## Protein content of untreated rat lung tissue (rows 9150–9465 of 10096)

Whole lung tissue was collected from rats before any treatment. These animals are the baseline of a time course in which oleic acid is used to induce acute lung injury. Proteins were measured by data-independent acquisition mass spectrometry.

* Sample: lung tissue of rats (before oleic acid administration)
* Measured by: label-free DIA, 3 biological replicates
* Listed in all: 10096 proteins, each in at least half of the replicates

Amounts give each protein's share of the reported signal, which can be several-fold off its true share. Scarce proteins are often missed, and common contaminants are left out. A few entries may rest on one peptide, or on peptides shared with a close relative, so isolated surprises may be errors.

| symbol | name | abundance (ppm) | detected in |
| --- | --- | --- | --- |
| Spire1 | Spire-type actin nucleation factor 1 | 1.5 | 3/3 |
| Fuom | L-fucose mutarotase | 1.5 | 3/3 |
| Cbfa2t3 | CBFA2/RUNX1 partner transcriptional co-repressor 3 | 1.5 | 3/3 |
| Nphp3 | Nephrocystin-3 | 1.5 | 3/3 |
| Slc40a1 | Ferroportin | 1.5 | 3/3 |
| C8h15orf61 | Similar to human chromosome 15 open reading frame 61 | 1.5 | 3/3 |
| Chtf18 | Chromosome transmission fidelity factor 18 | 1.5 | 3/3 |
| Galnt16 | Polypeptide N-acetylgalactosaminyltransferase | 1.5 | 3/3 |
| Pacsin1 | Protein kinase C and casein kinase substrate in neurons protein 1 | 1.5 | 3/3 |
| Atg12 | Ubiquitin-like protein ATG12 | 1.5 | 3/3 |
| Drc3 | Dynein regulatory complex subunit 3 | 1.5 | 2/3 |
| Zbtb21 | Zinc finger and BTB domain containing 21 | 1.5 | 3/3 |
| Apol3l1 | Apolipoprotein L3 | 1.5 | 3/3 |
| Tnfsf12 | TNF superfamily member 12 | 1.5 | 3/3 |
| Adamts15 | ADAM metallopeptidase with thrombospondin type 1 motif, 15 | 1.5 | 3/3 |
| Utp18 | UTP18 small subunit processome component | 1.5 | 3/3 |
| Sox17 | SRY-box transcription factor 17 | 1.5 | 3/3 |
| Tmem39a | Transmembrane protein 39A | 1.5 | 3/3 |
| Cebpd | CCAAT/enhancer-binding protein delta | 1.5 | 3/3 |
| Mterf4 | Transcription termination factor 4, mitochondrial | 1.5 | 3/3 |
| Uqcc3 | Ubiquinol-cytochrome-c reductase complex assembly factor 3 | 1.5 | 3/3 |
| Trps1 | Transcriptional repressor GATA binding 1 | 1.5 | 3/3 |
| Asf1b | ASF1 anti-silencing function 1 homolog B (S. cerevisiae) | 1.5 | 3/3 |
| Acvr1b | Activin receptor type-1B | 1.5 | 3/3 |
| Pde1b | Dual specificity calcium/calmodulin-dependent 3',5'-cyclic nucleotide phosphodiesterase 1B | 1.5 | 3/3 |
| Gapdh-ps17 | Peptidyl-cysteine S-nitrosylase GAPDH | 1.4 | 3/3 |
| Amot | Angiomotin | 1.4 | 3/3 |
| Olr1 | Oxidized low-density lipoprotein receptor 1 | 1.4 | 2/3 |
| Cd72 | Cd72 molecule | 1.4 | 3/3 |
| Fzr1 | Fizzy and cell division cycle 20 related 1 | 1.4 | 3/3 |
| ENSRNOG00000064670 | Ig-like domain-containing protein | 1.4 | 2/3 |
| Ndufc1 | NADH dehydrogenase [ubiquinone] 1 subunit C1, mitochondrial | 1.4 | 3/3 |
| Hps1 | HPS1, biogenesis of lysosomal organelles complex 3 subunit 1 | 1.4 | 3/3 |
| Zfr2 | Zinc finger RNA binding protein 2 | 1.4 | 3/3 |
| Fam110b | Protein FAM110B | 1.4 | 3/3 |
| Cxcl17 | C-X-C motif chemokine ligand 17 | 1.4 | 3/3 |
| AC109737.1 | Ig-like domain-containing protein | 1.4 | 3/3 |
| Entpd7 | Ectonucleoside triphosphate diphosphohydrolase 7 | 1.4 | 3/3 |
| Adamtsl3 | ADAMTS-like 3 | 1.4 | 3/3 |
| Cpt1c | Palmitoyl thioesterase CPT1C | 1.4 | 3/3 |
| Mtmr7 | phosphatidylinositol-3-phosphatase | 1.4 | 3/3 |
| Erich1 | Glutamate-rich 1 | 1.4 | 3/3 |
| Tcaim | T-cell activation inhibitor, mitochondrial | 1.4 | 3/3 |
| Cry2 | Cryptochrome-2 | 1.4 | 3/3 |
| Bpifa1 | BPI fold-containing family A member 1 | 1.4 | 3/3 |
| Clk1 | dual-specificity kinase | 1.4 | 3/3 |
| Vegfa | Vascular endothelial growth factor A | 1.4 | 3/3 |
| Fam107a | Actin-associated protein FAM107A | 1.4 | 3/3 |
| Incenp | Inner centromere protein | 1.4 | 3/3 |
| Senp7 | Sentrin-specific protease 7 | 1.4 | 3/3 |
| Mllt3 | MLLT3, super elongation complex subunit | 1.4 | 3/3 |
| Bcl9 | BCL9, transcription coactivator | 1.4 | 3/3 |
| Ntn1 | Netrin-1 | 1.4 | 3/3 |
| Nim1k | NIM1 serine/threonine protein kinase | 1.4 | 3/3 |
| Efhd1 | EF-hand domain family, member D1 | 1.4 | 3/3 |
| Enkur | Enkurin, TRPC channel interacting protein | 1.4 | 3/3 |
| Tctn2 | Tectonic-2 | 1.4 | 3/3 |
| Zfp276 | Zinc finger protein (C2H2 type) 276 | 1.4 | 3/3 |
| Rrm2 | Ribonucleoside-diphosphate reductase subunit M2 | 1.4 | 3/3 |
| Traf1 | TNF receptor-associated factor | 1.4 | 3/3 |
| Thap4 | Peroxynitrite isomerase THAP4 | 1.4 | 3/3 |
| Zfp366 | Zinc finger protein 366 | 1.4 | 3/3 |
| Gata2 | Endothelial transcription factor GATA-2 | 1.4 | 3/3 |
| Cd200r1 | Cell surface glycoprotein CD200 receptor 1 | 1.4 | 3/3 |
| Sox5 | Transcription factor SOX-5 | 1.4 | 3/3 |
| Lfng | Beta-1,3-N-acetylglucosaminyltransferase lunatic fringe | 1.4 | 2/3 |
| Zfp219 | Zinc finger protein 219 | 1.4 | 3/3 |
| Dtx2 | E3 ubiquitin-protein ligase | 1.4 | 3/3 |
| Iqgap3 | IQ motif containing GTPase activating protein 3 | 1.4 | 3/3 |
| Rnpepl1 | Arginyl aminopeptidase like 1 | 1.4 | 3/3 |
| Lmo2 | Rhombotin-2 | 1.4 | 3/3 |
| CYP2J4 | Cytochrome P450 2J4 | 1.4 | 3/3 |
| Usp45 | Ubiquitin carboxyl-terminal hydrolase | 1.4 | 3/3 |
| L3mbtl2 | Lethal(3)malignant brain tumor-like protein 2 | 1.4 | 3/3 |
| P3h2 | Prolyl 3-hydroxylase 2 | 1.4 | 3/3 |
| Cox11 | Cytochrome c oxidase copper chaperone COX11 | 1.4 | 3/3 |
| Slc6a8 | Sodium- and chloride-dependent creatine transporter 1 | 1.4 | 3/3 |
| Edem1 | alpha-1,2-Mannosidase | 1.4 | 3/3 |
| Cdhr4 | Cadherin-related family member 4 | 1.4 | 3/3 |
| Tesc | Calcineurin B homologous protein 3 | 1.4 | 3/3 |
| Reln | Reelin | 1.4 | 3/3 |
| Zcrb1 | Zinc finger CCHC-type and RNA-binding motif-containing protein 1 | 1.4 | 3/3 |
| Slc7a6 | Y+L amino acid transporter 2 | 1.4 | 3/3 |
| Ttbk2 | Tau tubulin kinase 2 | 1.4 | 3/3 |
| Txndc11 | Thioredoxin domain containing 11 | 1.4 | 3/3 |
| Hps4 | HPS4, biogenesis of lysosomal organelles complex 3 subunit 2 | 1.4 | 3/3 |
| Anks6 | Ankyrin repeat and SAM domain-containing protein 6 | 1.4 | 3/3 |
| Prdm6 | PR/SET domain 6 | 1.4 | 3/3 |
| Fam219b | Family with sequence similarity 219, member B | 1.4 | 3/3 |
| Enkd1 | Enkurin domain containing 1 | 1.4 | 3/3 |
| Tank | TRAF family member-associated NFKB activator | 1.4 | 2/3 |
| Apcdd1 | Protein APCDD1 | 1.4 | 3/3 |
| Cep162 | Centrosomal protein of 162 kDa | 1.4 | 3/3 |
| Camk1d | Calcium/calmodulin-dependent protein kinase ID | 1.4 | 3/3 |
| Mrgprf | Mas-related G-protein coupled receptor member F | 1.4 | 3/3 |
| Tlk1 | Tousled-like kinase 1 | 1.4 | 3/3 |
| Pla2g12a | Phospholipase A2, group XIIA | 1.4 | 3/3 |
| Ccdc81 | Coiled-coil domain-containing protein 81 | 1.4 | 3/3 |
| Gnb1l | G protein subunit beta 1 like | 1.4 | 3/3 |
| Dhx33 | RNA helicase | 1.4 | 3/3 |
| Ldlrad1 | Low density lipoprotein receptor class A domain containing 1 | 1.4 | 3/3 |
| Pigw | Glucosaminyl-phosphatidylinositol-acyltransferase PIGW | 1.4 | 3/3 |
| Dnai4 | Dynein axonemal intermediate chain 4 | 1.4 | 3/3 |
| Zfp654 | Zinc finger protein 654 | 1.4 | 3/3 |
| Aasdh | Aminoadipate-semialdehyde dehydrogenase | 1.4 | 3/3 |
| Cyct | Cytochrome c, testis-specific | 1.4 | 3/3 |
| Ccdc61 | Centrosomal protein CCDC61 | 1.4 | 3/3 |
| Snrnp35 | U11/U12 small nuclear ribonucleoprotein 35 kDa protein | 1.4 | 3/3 |
| Kctd6 | Potassium channel tetramerization domain containing 6 | 1.4 | 3/3 |
| Cd101 | CD101 molecule | 1.4 | 3/3 |
| Ankrd46 | Ankyrin repeat domain-containing protein 46 | 1.4 | 3/3 |
| Crebl2 | cAMP-responsive element-binding protein-like 2 | 1.4 | 3/3 |
| Ss18l1 | Calcium-responsive transcription coactivator | 1.4 | 3/3 |
| Gnal | Guanine nucleotide-binding protein G(olf) subunit alpha | 1.4 | 3/3 |
| Dusp12 | Dual specificity protein phosphatase 12 | 1.4 | 3/3 |
| Klhl18 | Kelch-like family member 18 | 1.4 | 3/3 |
| Kcna5 | Potassium voltage-gated channel subfamily A member 5 | 1.4 | 3/3 |
| Klhl36 | Kelch-like protein 36 | 1.4 | 3/3 |
| Crb2 | Crumbs cell polarity complex component 2 | 1.4 | 2/3 |
| Tigd2 | Tigger transposable element derived 2 | 1.3 | 3/3 |
| Ptpn18 | protein-tyrosine-phosphatase | 1.3 | 2/3 |
| Bcl2l12 | Bcl2 like 12 | 1.3 | 3/3 |
| Fbxl3 | F-box and leucine-rich repeat protein 3 | 1.3 | 3/3 |
| Mfap3 | Microfibril-associated glycoprotein 3 | 1.3 | 3/3 |
| Qprt | Nicotinate-nucleotide pyrophosphorylase [carboxylating] | 1.3 | 3/3 |
| Ern1 | non-specific serine/threonine protein kinase | 1.3 | 3/3 |
| Peli2 | E3 ubiquitin-protein ligase pellino homolog | 1.3 | 3/3 |
| C2cd3 | C2 domain containing 3 centriole elongation regulator | 1.3 | 3/3 |
| Slit2 | Slit homolog 2 protein | 1.3 | 3/3 |
| AABR07048473.1 | Zinc finger protein 37 homolog | 1.3 | 3/3 |
| Dctpp1 | dCTP pyrophosphatase 1 | 1.3 | 3/3 |
| Hexim2 | HEXIM P-TEFb complex subunit 2 | 1.3 | 3/3 |
| Svbp | Small vasohibin-binding protein | 1.3 | 3/3 |
| Fbxo40 | F-box protein 40 | 1.3 | 3/3 |
| Gpbp1l1 | Vasculin-like protein 1 | 1.3 | 3/3 |
| Kif5c | Kinesin heavy chain isoform 5C | 1.3 | 3/3 |
| Yipf2 | Protein YIPF2 | 1.3 | 3/3 |
| Maml2 | Mastermind-like transcriptional coactivator 2 | 1.3 | 3/3 |
| Fzd8 | Frizzled-8 | 1.3 | 3/3 |
| Mad2l1bp | MAD2L1 binding protein | 1.3 | 3/3 |
| Med11 | Mediator of RNA polymerase II transcription subunit 11 | 1.3 | 3/3 |
| Usp13 | Ubiquitin carboxyl-terminal hydrolase | 1.3 | 3/3 |
| Zbtb33 | Zinc finger and BTB domain containing 33 | 1.3 | 3/3 |
| Slc46a1 | Proton-coupled folate transporter | 1.3 | 3/3 |
| Wee1 | Wee1-like protein kinase | 1.3 | 3/3 |
| Stimate | Store-operated calcium entry regulator STIMATE | 1.3 | 3/3 |
| Cd79b | CD79b molecule | 1.3 | 3/3 |
| ENSRNOG00000063280 | Small ribosomal subunit protein uS5 C-terminal domain-containing protein | 1.3 | 3/3 |
| Kctd17 | Potassium channel tetramerization domain containing 17 | 1.3 | 3/3 |
| ENSRNOG00000066561 | K Homology domain-containing protein | 1.3 | 3/3 |
| Cd300a | CMRF35-like molecule 8 | 1.3 | 3/3 |
| Zfp217 | Zinc finger protein 217 | 1.3 | 3/3 |
| Kat2a | Histone acetyltransferase | 1.3 | 3/3 |
| Sinhcaf | SIN3-HDAC complex associated factor | 1.3 | 3/3 |
| Tmem248 | Transmembrane protein 248 | 1.3 | 3/3 |
| Mettl6 | tRNA N(3)-cytidine methyltransferase METTL6 | 1.3 | 3/3 |
| Zfp451 | Zinc finger protein 451 | 1.3 | 3/3 |
| Spc24 | Kinetochore protein Spc24 | 1.3 | 3/3 |
| Nhs | NHS actin remodeling regulator | 1.3 | 3/3 |
| Dcun1d4 | Defective in cullin neddylation 1 domain containing 4 | 1.3 | 3/3 |
| Rest | RE1-silencing transcription factor | 1.3 | 3/3 |
| Cdk5rap2 | CDK5 regulatory subunit-associated protein 2 | 1.3 | 3/3 |
| Timmdc1 | Complex I assembly factor TIMMDC1, mitochondrial | 1.3 | 3/3 |
| Slc25a23 | Solute carrier family 25 member 23 | 1.3 | 3/3 |
| Adap1 | ArfGAP with dual PH domains 1 | 1.3 | 3/3 |
| Tmc8 | Transmembrane channel-like protein | 1.3 | 3/3 |
| Bahd1 | Bromo adjacent homology domain containing 1 | 1.3 | 3/3 |
| Pex11g | Peroxisomal biogenesis factor 11 gamma | 1.3 | 2/3 |
| Tstd2 | Thiosulfate sulfurtransferase like domain containing 2 | 1.3 | 3/3 |
| Cadm3 | Cell adhesion molecule 3 | 1.3 | 3/3 |
| ENSRNOG00000064754 | 40S ribosomal protein S3a | 1.3 | 3/3 |
| Ube2q1 | Ubiquitin conjugating enzyme E2 Q1 | 1.3 | 3/3 |
| Tmem201 | Transmembrane protein 201 | 1.3 | 3/3 |
| Fktn | Ribitol-5-phosphate transferase | 1.3 | 3/3 |
| Tmem131l | Transmembrane 131 like | 1.3 | 3/3 |
| Glipr1 | GLI pathogenesis-related 1 | 1.3 | 3/3 |
| Fastkd5 | FAST kinase domains 5 | 1.3 | 3/3 |
| Med29 | Mediator of RNA polymerase II transcription subunit 29 | 1.3 | 3/3 |
| Pigl | N-acetylglucosaminyl-phosphatidylinositol de-N-acetylase | 1.3 | 3/3 |
| 4930438A08Rikl | Amine oxidase | 1.3 | 2/3 |
| Zfp407 | Zinc finger protein 407 | 1.3 | 3/3 |
| Mitf | Microphthalmia-associated transcription factor | 1.3 | 3/3 |
| Dnajc25 | DnaJ homolog subfamily C member 25 | 1.3 | 3/3 |
| ENSRNOG00000069429 | Ribonuclease A-domain domain-containing protein | 1.3 | 3/3 |
| ENSRNOG00000070949 | Ig-like domain-containing protein | 1.3 | 2/3 |
| Deaf1 | Deformed epidermal autoregulatory factor 1 homolog | 1.3 | 3/3 |
| Perm1 | PPARGC1 and ESRR induced regulator, muscle 1 | 1.3 | 2/3 |
| Itm2a | Integral membrane protein 2 | 1.3 | 3/3 |
| Adat1 | tRNA-specific adenosine deaminase 1 | 1.3 | 3/3 |
| Mmadhc | Cobalamin trafficking protein CblD | 1.3 | 3/3 |
| Nop53 | Ribosome biogenesis protein NOP53 | 1.3 | 3/3 |
| Cep63 | Centrosomal protein of 63 kDa | 1.3 | 3/3 |
| Adra1a | Alpha-1A adrenergic receptor | 1.3 | 3/3 |
| C11h3orf70 | Similar to human chromosome 3 open reading frame 70 | 1.3 | 3/3 |
| Atp13a3 | Polyamine-transporting ATPase 13A3 | 1.3 | 3/3 |
| Prc1 | Protein regulator of cytokinesis 1 | 1.3 | 3/3 |
| ENSRNOG00000070091 | Ig-like domain-containing protein | 1.3 | 3/3 |
| Tspyl5 | TSPY-like 5 | 1.3 | 3/3 |
| Atg14 | Beclin 1-associated autophagy-related key regulator | 1.3 | 3/3 |
| Drp2 | Dystrophin-related protein 2 | 1.3 | 3/3 |
| Lrrc8e | Volume-regulated anion channel subunit LRRC8E | 1.3 | 3/3 |
| Dcaf4 | DDB1 and CUL4 associated factor 4 | 1.3 | 3/3 |
| Ssx2ip | Afadin- and alpha-actinin-binding protein | 1.3 | 3/3 |
| Lcmt2 | tRNA wybutosine-synthesizing protein 4 | 1.3 | 3/3 |
| Nkapd1 | NKAP domain containing 1 | 1.3 | 3/3 |
| Mnt | MAX network transcriptional repressor | 1.3 | 3/3 |
| Rfwd3 | Ring finger and WD repeat domain 3 | 1.2 | 3/3 |
| Trabd2b | Metalloprotease TIKI | 1.2 | 3/3 |
| Sv2a | Synaptic vesicle glycoprotein 2A | 1.2 | 3/3 |
| Plekhm3 | Pleckstrin homology domain containing M3 | 1.2 | 3/3 |
| Camk2n1 | Calcium/calmodulin-dependent protein kinase II inhibitor 1 | 1.2 | 3/3 |
| Rgma | Repulsive guidance molecule BMP co-receptor a | 1.2 | 3/3 |
| Cpxm2 | Carboxypeptidase X (M14 family), member 2 | 1.2 | 3/3 |
| Eid1 | EP300 interacting inhibitor of differentiation 1 | 1.2 | 3/3 |
| Perp | P53 apoptosis effector related to PMP22 | 1.2 | 3/3 |
| Patz1 | POZ (BTB) and AT hook containing zinc finger 1 | 1.2 | 3/3 |
| Atxn7l3 | Ataxin-7-like protein 3 | 1.2 | 3/3 |
| Plekha3 | Pleckstrin homology domain containing A3 | 1.2 | 3/3 |
| Rp1 | Oxygen-regulated protein 1 | 1.2 | 3/3 |
| Apom | Apolipoprotein M | 1.2 | 2/3 |
| Megf8 | Multiple epidermal growth factor-like domains protein 8 | 1.2 | 3/3 |
| Gfra3 | GDNF family receptor alpha 3 | 1.2 | 3/3 |
| Atrip | ATR interacting protein | 1.2 | 3/3 |
| Vkorc1l1 | Vitamin K epoxide reductase complex subunit 1-like protein 1 | 1.2 | 2/3 |
| Ing2 | Inhibitor of growth protein | 1.2 | 3/3 |
| Rybp | RING1 and YY1 binding protein | 1.2 | 3/3 |
| Popdc1 | Popeye domain-containing protein 1 | 1.2 | 2/3 |
| Rbm24 | RNA-binding protein 24 | 1.2 | 2/3 |
| Jph1 | Junctophilin | 1.2 | 3/3 |
| Lca5 | Lebercilin | 1.2 | 3/3 |
| Mtf1 | Metal-regulatory transcription factor 1 | 1.2 | 3/3 |
| C4h2orf42 | RGD1306746 protein | 1.2 | 3/3 |
| Pramef27 | PRAME family member 27 | 1.2 | 3/3 |
| ENSRNOG00000065690 | Ig-like domain-containing protein | 1.2 | 3/3 |
| Zfp385a | Zinc finger protein 385A | 1.2 | 3/3 |
| Rhpn2 | Rhophilin-2 | 1.2 | 3/3 |
| Zdhhc18 | Palmitoyltransferase ZDHHC18 | 1.2 | 3/3 |
| Pnmt | Phenylethanolamine N-methyltransferase | 1.2 | 3/3 |
| Mdfic | MyoD family inhibitor domain containing | 1.2 | 3/3 |
| Trmt44 | tRNA (uracil-O(2)-)-methyltransferase | 1.2 | 3/3 |
| Phlpp2 | PH domain and leucine rich repeat protein phosphatase 2 | 1.2 | 3/3 |
| Thsd4 | Thrombospondin type 1 domain containing 4 | 1.2 | 3/3 |
| Slc30a4 | Probable proton-coupled zinc antiporter SLC30A4 | 1.2 | 3/3 |
| Tasor2 | Transcription activation suppressor family member 2 | 1.2 | 3/3 |
| Bmp1 | Metalloendopeptidase | 1.2 | 3/3 |
| Poc1a | POC1 centriolar protein homolog A | 1.2 | 2/3 |
| Tmem38a | Trimeric intracellular cation channel type A | 1.2 | 3/3 |
| Cmss1 | Protein CMSS1 | 1.2 | 3/3 |
| Mid1 | E3 ubiquitin-protein ligase Midline-1 | 1.2 | 3/3 |
| Cbfa2t2 | CBFA2/RUNX1 partner transcriptional co-repressor 2 | 1.2 | 3/3 |
| Fanci | FA complementation group I | 1.2 | 3/3 |
| Prmt2 | Protein arginine methyltransferase 2 | 1.2 | 3/3 |
| Gzmk | Granzyme K | 1.2 | 3/3 |
| Slc37a1 | Solute carrier family 37 (Glycerol-3-phosphate transporter), member 1 | 1.2 | 3/3 |
| Pdrg1 | p53 and DNA damage-regulated protein 1 | 1.2 | 3/3 |
| Ccdc103 | Coiled-coil domain containing 103 | 1.2 | 3/3 |
| ENSRNOG00000070247 | Ig-like domain-containing protein | 1.2 | 2/3 |
| Slc49a4 | Solute carrier family 49 member 4 | 1.2 | 2/3 |
| Vwa1 | von Willebrand factor A domain-containing protein 1 | 1.2 | 3/3 |
| Fsd2 | Fibronectin type III and SPRY domain containing 2 | 1.2 | 2/3 |
| C1rl | Complement C1r subcomponent-like protein | 1.2 | 2/3 |
| Bcl6 | BCL6, transcription repressor | 1.2 | 3/3 |
| Dclre1c | Protein artemis | 1.2 | 3/3 |
| Sbspon | Somatomedin B and thrombospondin, type 1 domain containing | 1.2 | 3/3 |
| Kcnq1 | Potassium voltage-gated channel subfamily KQT member 1 | 1.2 | 3/3 |
| Itfg2 | Integrin alpha FG-GAP repeat containing 2 | 1.2 | 3/3 |
| Trem1 | Triggering receptor expressed on myeloid cells 1 | 1.2 | 3/3 |
| Fkbpl | FK506-binding protein-like | 1.2 | 3/3 |
| Ogfod1 | Prolyl 3-hydroxylase OGFOD1 | 1.2 | 3/3 |
| Med26 | Mediator of RNA polymerase II transcription subunit 26 | 1.2 | 3/3 |
| Usp20 | Ubiquitin carboxyl-terminal hydrolase | 1.2 | 3/3 |
| Crlf2 | Cytokine receptor-like factor 2 | 1.2 | 3/3 |
| Ezh2 | Histone-lysine N-methyltransferase EZH2 | 1.2 | 3/3 |
| Vwa3a | von Willebrand factor A domain-containing protein 3A | 1.2 | 2/3 |
| Fbxo16 | F-box protein 16 | 1.2 | 3/3 |
| Rtp3 | Receptor (chemosensory) transporter protein 3 | 1.2 | 3/3 |
| Pdzk1ip1 | PDZK1-interacting protein 1 | 1.1 | 2/3 |
| Atp10d | Phospholipid-transporting ATPase | 1.1 | 3/3 |
| Klhl26 | Kelch-like family member 26 | 1.1 | 3/3 |
| Fastkd1 | FAST kinase domains 1 | 1.1 | 3/3 |
| Cep164 | Centrosomal protein 164 | 1.1 | 3/3 |
| Herc3 | HECT and RLD domain containing E3 ubiquitin protein ligase 3 | 1.1 | 3/3 |
| Atl1 | Atlastin-1 | 1.1 | 3/3 |
| Kdm8 | Bifunctional peptidase and arginyl-hydroxylase JMJD5 | 1.1 | 3/3 |
| Tmem141 | Transmembrane protein 141 | 1.1 | 3/3 |
| Kcnj2 | Inward rectifier potassium channel 2 | 1.1 | 3/3 |
| Sh3yl1 | SH3 domain-containing YSC84-like protein 1 | 1.1 | 3/3 |
| Thra | Thyroid hormone receptor alpha | 1.1 | 3/3 |
| Fbf1 | Fas binding factor 1 | 1.1 | 3/3 |
| Csnk1g1 | Casein kinase I isoform gamma-1 | 1.1 | 2/3 |
| Mrpl55 | Mitochondrial ribosomal protein L55 | 1.1 | 3/3 |
| Vgll4 | Vestigial like 4 (Drosophila) | 1.1 | 3/3 |
| Rab19 | Ras-related protein Rab-19 | 1.1 | 3/3 |
| Smarca1 | SWI/SNF related, matrix associated, actin dependent regulator of chromatin, subfamily a, member 1 | 1.1 | 3/3 |
| Ctnna3 | Catenin alpha 3 | 1.1 | 3/3 |
| Kbtbd3 | Kelch repeat and BTB domain containing 3 | 1.1 | 3/3 |
| ENSRNOG00000064540 | Histone H2B | 1.1 | 3/3 |
| Plpp7 | Inactive phospholipid phosphatase 7 | 1.1 | 3/3 |
| Cfap46 | Cilia and flagella associated protein 46 | 1.1 | 3/3 |
| Serpina11 | Serpin A11 | 1.1 | 3/3 |
| Mex3d | Mex-3 RNA binding family member D | 1.1 | 3/3 |
| Kmt2e | Lysine methyltransferase 2E | 1.1 | 3/3 |
| Resf1 | Retroelement silencing factor 1 | 1.1 | 3/3 |
| Uggt2 | UDP-glucose glycoprotein glucosyltransferase 2 | 1.1 | 2/3 |
| Nepro | Nucleolus and neural progenitor protein | 1.1 | 3/3 |
| Mettl24 | Probable methyltransferase-like protein 24 | 1.1 | 3/3 |
| Q6AY64 | UPF0669 protein C6orf120 homolog | 1.1 | 3/3 |
| Peg3 | Paternally expressed 3 | 1.1 | 3/3 |
| Gon4l | GON-4-like protein | 1.1 | 3/3 |
| Klhdc10 | Kelch domain-containing protein 10 | 1.1 | 3/3 |
| Tceanc2 | Transcription elongation factor A N-terminal and central domain-containing protein 2 | 1.1 | 3/3 |
| Per1 | Period circadian protein homolog 1 | 1.1 | 3/3 |
| Reg3b | Regenerating islet-derived protein 3-beta | 1.1 | 3/3 |
| Zfp637 | Zinc finger protein 637 | 1.1 | 2/3 |
| Cfap53 | Cilia- and flagella-associated protein 53 | 1.1 | 2/3 |
| Mospd3 | Motile sperm domain containing 3 | 1.1 | 3/3 |